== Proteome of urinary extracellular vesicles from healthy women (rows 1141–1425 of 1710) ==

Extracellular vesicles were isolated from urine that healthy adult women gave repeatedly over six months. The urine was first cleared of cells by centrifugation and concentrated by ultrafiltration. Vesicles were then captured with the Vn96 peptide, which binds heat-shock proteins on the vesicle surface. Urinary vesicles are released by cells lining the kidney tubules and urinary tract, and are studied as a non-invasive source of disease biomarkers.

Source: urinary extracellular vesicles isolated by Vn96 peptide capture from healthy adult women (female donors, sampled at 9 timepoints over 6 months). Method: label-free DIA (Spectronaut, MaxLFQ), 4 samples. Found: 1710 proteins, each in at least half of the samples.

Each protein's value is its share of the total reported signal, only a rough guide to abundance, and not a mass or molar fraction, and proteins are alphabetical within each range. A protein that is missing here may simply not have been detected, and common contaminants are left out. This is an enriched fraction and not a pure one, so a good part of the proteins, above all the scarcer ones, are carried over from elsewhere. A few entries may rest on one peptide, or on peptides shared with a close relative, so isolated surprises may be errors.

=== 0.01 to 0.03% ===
ACADM (Medium-chain specific acyl-CoA dehydrogenase, mitochondrial)
ACY3 (N-acyl-aromatic-L-amino acid amidohydrolase (carboxylate-forming))
ADGRL1 (Adhesion G protein-coupled receptor L1)
AHCYL1 (S-adenosylhomocysteine hydrolase-like protein 1)
ALDH6A1 (Methylmalonate-semialdehyde/malonate-semialdehyde dehydrogenase [acylating], mitochondrial)
ALDH7A1 (Alpha-aminoadipic semialdehyde dehydrogenase)
AMIGO1 (Amphoterin-induced protein 1)
ANGPTL6 (Angiopoietin-related protein 6)
ANXA4 (Annexin A4)
APEH (Acylamino-acid-releasing enzyme)
APMAP (Adipocyte plasma membrane-associated protein)
ATF6B (Cyclic AMP-dependent transcription factor ATF-6 beta)
BPGM (Bisphosphoglycerate mutase)
BTNL3 (Butyrophilin-like protein 3)
C11orf54 (Ester hydrolase C11orf54)
C1R (Complement C1r subcomponent)
C2 (Complement C2)
CA4 (Carbonic anhydrase 4)
CAB39L (Calcium-binding protein 39-like)
CD109 (CD109 antigen)
CDH15 (Cadherin-15)
CDHR5 (Cadherin-related family member 5)
CHST10 (Carbohydrate sulfotransferase 10)
CIB1 (Calcium and integrin-binding protein 1)
CLDN10 (Claudin-10)
COPG1 (Coatomer subunit gamma-1)
COPS4 (COP9 signalosome complex subunit 4)
CORO1B (Coronin-1B)
CRIM1 (Cysteine-rich motor neuron 1 protein)
CRK (Adapter molecule crk)
CS (Citrate synthase, mitochondrial)
CTSS (Cathepsin S)
DERA (Deoxyribose-phosphate aldolase)
DOHH (Deoxyhypusine hydroxylase)
DSG2 (Desmoglein-2)
EFR3A (Protein EFR3 homolog A)
ENDOD1 (Endonuclease domain-containing 1 protein)
ENPP6 (Glycerophosphocholine cholinephosphodiesterase ENPP6)
ERAP2 (Endoplasmic reticulum aminopeptidase 2)
F9 (Coagulation factor IX)
FKBP4 (Peptidyl-prolyl cis-trans isomerase FKBP4)
FLRT2 (Leucine-rich repeat transmembrane protein FLRT2)
FTL (Ferritin light chain)
GALE (UDP-glucose 4-epimerase)
GBE1 (1,4-alpha-glucan-branching enzyme)
GDA (Guanine deaminase)
GLUL (Glutamine synthetase)
GMPPB (Mannose-1-phosphate guanylyltransferase catalytic subunit beta)
GNAZ (Guanine nucleotide-binding protein G(z) subunit alpha)
GOT2 (Aspartate aminotransferase, mitochondrial)
GPS1 (COP9 signalosome complex subunit 1)
GPX1 (Glutathione peroxidase 1)
GRB2 (Growth factor receptor-bound protein 2)
GSR (Glutathione reductase, mitochondrial)
HAVCR2 (Hepatitis A virus cellular receptor 2)
HEBP1 (Heme-binding protein 1)
HOGA1 (4-hydroxy-2-oxoglutarate aldolase, mitochondrial)
HRG (Histidine-rich glycoprotein)
HYOU1 (Hypoxia up-regulated protein 1)
IGFBP7 (Insulin-like growth factor-binding protein 7)
IGKV1-16 (Immunoglobulin kappa variable 1-16)
IGKV1-27 (Immunoglobulin kappa variable 1-27)
IGLV3-25 (Immunoglobulin lambda variable 3-25)
ITLN1 (Intelectin-1)
JUP (Junction plakoglobin)
KYAT3 (Kynurenine--oxoglutarate transaminase 3)
LAMA5 (Laminin subunit alpha-5)
LAMB1 (Laminin subunit beta-1)
LAMB2 (Laminin subunit beta-2)
LAMC1 (Laminin subunit gamma-1)
LHPP (Phospholysine phosphohistidine inorganic pyrophosphate phosphatase)
LIN7C (Protein lin-7 homolog C)
LRRC57 (Leucine-rich repeat-containing protein 57)
LTBP2 (Latent-transforming growth factor beta-binding protein 2)
MAT2B (Methionine adenosyltransferase 2 subunit beta)
MCAM (Cell surface glycoprotein MUC18)
MDH2 (Malate dehydrogenase, mitochondrial)
MGAM (Maltase-glucoamylase)
MLEC (Malectin)
MRI1 (Methylthioribose-1-phosphate isomerase)
NAPG (Gamma-soluble NSF attachment protein)
NCKAP1 (Nck-associated protein 1)
NIBAN2 (Protein Niban 2)
NIT1 (Deaminated glutathione amidase)
NPHS1 (Nephrin)
NPNT (Nephronectin)
NUDT1 (Oxidized purine nucleoside triphosphate hydrolase)
PAIP1 (Polyadenylate-binding protein-interacting protein 1)
PAK4 (Serine/threonine-protein kinase PAK 4)
PAPPA2 (Pappalysin-2)
PCOLCE (Procollagen C-endopeptidase enhancer 1)
PGC (Gastricsin)
PGM2 (Phosphopentomutase)
PHYHD1 (Phytanoyl-CoA dioxygenase domain-containing protein 1)
PPCS (Phosphopantothenate--cysteine ligase)
PPP1CB (Serine/threonine-protein phosphatase PP1-beta catalytic subunit)
PPP1R7 (Protein phosphatase 1 regulatory subunit 7)
PPP2R2A (Serine/threonine-protein phosphatase 2A 55 kDa regulatory subunit B alpha isoform)
PSMA6 (Proteasome subunit alpha type-6)
PSMB7 (Proteasome subunit beta type-7)
PSMC5 (26S proteasome regulatory subunit 8)
PSMD1 (26S proteasome non-ATPase regulatory subunit 1)
PSMD2 (26S proteasome non-ATPase regulatory subunit 2)
PSMD5 (26S proteasome non-ATPase regulatory subunit 5)
PSMD7 (26S proteasome non-ATPase regulatory subunit 7)
PTGES3 (Prostaglandin E synthase 3)
PTGR1 (Prostaglandin reductase 1)
PTGR2 (Prostaglandin reductase 2)
PTP4A2 (Protein tyrosine phosphatase type IVA 2)
RAB17 (Ras-related protein Rab-17)
RAB4A (Ras-related protein Rab-4A)
RAB8B (Ras-related protein Rab-8B)
RAB9A (Ras-related protein Rab-9A)
RBBP9 (Serine hydrolase RBBP9)
REG1A (Lithostathine-1-alpha)
RHOD (Rho-related GTP-binding protein RhoD)
RNASE6 (Ribonuclease K6)
RP2 (Protein XRP2)
RPL22 (Large ribosomal subunit protein eL22)
RPL8 (Large ribosomal subunit protein uL2)
RPLP2 (Large ribosomal subunit protein P2)
RPS5 (Small ribosomal subunit protein uS7)
S100A14 (Protein S100-A14)
SCAMP2 (Secretory carrier-associated membrane protein 2)
SEMA5A (Semaphorin-5A)
SFRP1 (Secreted frizzled-related protein 1)
SFT2D2 (Vesicle transport protein SFT2B)
SH3BGRL3 (SH3 domain-binding glutamic acid-rich-like protein 3)
SLC17A5 (Sialin)
SLK (STE20-like serine/threonine-protein kinase)
SPARCL1 (SPARC-like protein 1)
SPTAN1 (Spectrin alpha chain, non-erythrocytic 1)
ST3GAL1 (CMP-N-acetylneuraminate-beta-galactosamide-alpha-2,3-sialyltransferase 1)
STARD10 (START domain-containing protein 10)
STK11 (Serine/threonine-protein kinase STK11)
STUB1 (E3 ubiquitin-protein ligase CHIP)
SUGT1 (Protein SGT1 homolog)
SULT1A1 (Sulfotransferase 1A1)
TOM1 (Target of Myb1 membrane trafficking protein)
TOM1L1 (TOM1-like protein 1)
TPM3 (Tropomyosin alpha-3 chain)
TPST1 (Protein-tyrosine sulfotransferase 1)
TREH (Trehalase)
TRIM47 (E3 ubiquitin-protein ligase TRIM47)
TRIP10 (Cdc42-interacting protein 4)
TSN (Translin)
TWF1 (Twinfilin-1)
TXNDC16 (Thioredoxin domain-containing protein 16)
TXNDC17 (Thioredoxin domain-containing protein 17)
UCHL3 (Ubiquitin carboxyl-terminal hydrolase isozyme L3)
VIL1 (Villin-1)
VIM (Vimentin)
VNN1 (Pantetheinase)
VPS26A (Vacuolar protein sorting-associated protein 26A)
VPS29 (Vacuolar protein sorting-associated protein 29)
VPS35 (Vacuolar protein sorting-associated protein 35)
XPNPEP1 (Xaa-Pro aminopeptidase 1)

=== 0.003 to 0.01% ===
ACAA2 (3-ketoacyl-CoA thiolase, mitochondrial)
ACTR1B (Beta-centractin)
ADGRG1 (Adhesion G-protein coupled receptor G1)
AIDA (Axin interactor, dorsalization-associated protein)
ALDH16A1 (Aldehyde dehydrogenase family 16 member A1)
AOX1 (Aldehyde oxidase)
AP1B1 (AP-1 complex subunit beta-1)
AP1S1 (AP-1 complex subunit sigma-1A)
AP2A2 (AP-2 complex subunit alpha-2)
APPL2 (DCC-interacting protein 13-beta)
ARFIP1 (Arfaptin-1)
ARPC1B (Actin-related protein 2/3 complex subunit 1B)
ATP5F1A (ATP synthase F(1) complex subunit alpha, mitochondrial)
ATRN (Attractin)
ATXN10 (Ataxin-10)
BAX (Apoptosis regulator BAX)
BLVRA (Biliverdin reductase A)
BPI (Bactericidal permeability-increasing protein)
BZW1 (eIF5-mimic protein 2)
CCS (Copper chaperone for superoxide dismutase)
CDH13 (Cadherin-13)
CHP1 (Calcineurin B homologous protein 1)
CLDN3 (Claudin-3)
CNTFR (Ciliary neurotrophic factor receptor subunit alpha)
COPS3 (COP9 signalosome complex subunit 3)
CTDSP2 (Carboxy-terminal domain RNA polymerase II polypeptide A small phosphatase 2)
CTSO (Cathepsin O)
CYB5A (Cytochrome b5)
DNAJC3 (DnaJ homolog subfamily C member 3)
DSG3 (Desmoglein-3)
DYNC1H1 (Cytoplasmic dynein 1 heavy chain 1)
ECHS1 (Enoyl-CoA hydratase, mitochondrial)
EEF1D (Elongation factor 1-delta)
EHHADH (Peroxisomal bifunctional enzyme)
EIF3L (Eukaryotic translation initiation factor 3 subunit L)
EML2 (Echinoderm microtubule-associated protein-like 2)
ETFA (Electron transfer flavoprotein subunit alpha, mitochondrial)
FAM234A (Protein FAM234A)
FASN (Fatty acid synthase)
FBXO2 (F-box only protein 2)
FCGBP (IgGFc-binding protein)
FDPS (Farnesyl pyrophosphate synthase)
FKRP (Ribitol 5-phosphate transferase FKRP)
FOLR1 (Folate receptor alpha)
FSTL4 (Follistatin-related protein 4)
GALNT10 (Polypeptide N-acetylgalactosaminyltransferase 10)
GLIPR2 (Golgi-associated plant pathogenesis-related protein 1)
GLOD4 (Glyoxalase domain-containing protein 4)
GSTM4 (Glutathione S-transferase Mu 4)
HIBADH (3-hydroxyisobutyrate dehydrogenase, mitochondrial)
HPD (4-hydroxyphenylpyruvate dioxygenase)
IDUA (Alpha-L-iduronidase)
ILF2 (Interleukin enhancer-binding factor 2)
IPO4 (Importin-4)
IPO5 (Importin-5)
ITCH (E3 ubiquitin-protein ligase Itchy homolog)
KIF5B (Kinesin-1 heavy chain)
KLKB1 (Plasma kallikrein)
KRAS (GTPase KRas)
L1CAM (Neural cell adhesion molecule L1)
LAMTOR2 (Ragulator complex protein LAMTOR2)
LDLR (Low-density lipoprotein receptor)
LGALS8 (Galectin-8)
MAN1B1 (Endoplasmic reticulum mannosyl-oligosaccharide 1,2-alpha-mannosidase)
MAN2B2 (Epididymis-specific alpha-mannosidase)
MINDY1 (Ubiquitin carboxyl-terminal hydrolase MINDY-1)
MMP7 (Matrilysin)
MYH9 (Myosin-9)
NARS1 (Asparagine--tRNA ligase, cytoplasmic)
NAXE (NAD(P)H-hydrate epimerase)
NHERF2 (Na(+)/H(+) exchange regulatory cofactor NHE-RF2)
NRP1 (Neuropilin-1)
NSF (Vesicle-fusing ATPase)
NUDT4 (Diphosphoinositol polyphosphate phosphohydrolase 2)
OPLAH (5-oxoprolinase)
PAFAH1B1 (Platelet-activating factor acetylhydrolase IB subunit beta)
PAFAH1B3 (Platelet-activating factor acetylhydrolase IB subunit alpha1)
PCBD1 (Pterin-4-alpha-carbinolamine dehydratase)
PCK2 (Phosphoenolpyruvate carboxykinase [GTP], mitochondrial)
PGAP6 (Post-GPI attachment to proteins factor 6)
PLS1 (Plastin-1)
PMM2 (Phosphomannomutase 2)
PPA1 (Inorganic pyrophosphatase)
PPP3CB (Serine/threonine-protein phosphatase 2B catalytic subunit beta isoform)
PRKACA (cAMP-dependent protein kinase catalytic subunit alpha)
PRKAR2A (cAMP-dependent protein kinase type II-alpha regulatory subunit)
PROC (Vitamin K-dependent protein C)
PSMB4 (Proteasome subunit beta type-4)
PSMB5 (Proteasome subunit beta type-5)
PSMC6 (26S proteasome regulatory subunit 10B)
PSMD11 (26S proteasome non-ATPase regulatory subunit 11)
PSMD3 (26S proteasome non-ATPase regulatory subunit 3)
PSMD6 (26S proteasome non-ATPase regulatory subunit 6)
PTPN23 (Tyrosine-protein phosphatase non-receptor type 23)
PTPN6 (Tyrosine-protein phosphatase non-receptor type 6)
PUDP (Pseudouridine-5'-phosphatase)
PYGL (Glycogen phosphorylase, liver form)
RETN (Resistin)
RPL12 (Large ribosomal subunit protein uL11)
RPS18 (Small ribosomal subunit protein uS13)
RPS25 (Small ribosomal subunit protein eS25)
RUVBL2 (RuvB-like 2)
SAR1A (Small COPII coat GTPase SAR1A)
SCIN (Scinderin)
SDSL (Serine dehydratase-like)
SELENOF (Selenoprotein F)
SERPINA10 (Protein Z-dependent protease inhibitor)
SFTPB (Pulmonary surfactant-associated protein B)
SH3GLB2 (Endophilin-B2)
SHPK (Sedoheptulokinase)
SLC5A9 (Sodium/glucose cotransporter 4)
SNX1 (Sorting nexin-1)
SNX5 (Sorting nexin-5)
SNX9 (Sorting nexin-9)
SOD2 (Superoxide dismutase [Mn], mitochondrial)
SPTBN1 (Spectrin beta chain, non-erythrocytic 1)
STK26 (Serine/threonine-protein kinase 26)
SULT1C2 (Sulfotransferase 1C2)
TBCD (Tubulin-specific chaperone D)
TLR3 (Toll-like receptor 3)
TSNAX (Translin-associated protein X)
TSTD1 (Thiosulfate:glutathione sulfurtransferase)
TXNDC5 (Thioredoxin domain-containing protein 5)
UAP1L1 (UDP-N-acetylhexosamine pyrophosphorylase-like protein 1)
UGT1A9 (UDP-glucuronosyltransferase 1A9)
VAMP8 (Vesicle-associated membrane protein 8)
VWA7 (von Willebrand factor A domain-containing protein 7)
YKT6 (Synaptobrevin homolog YKT6)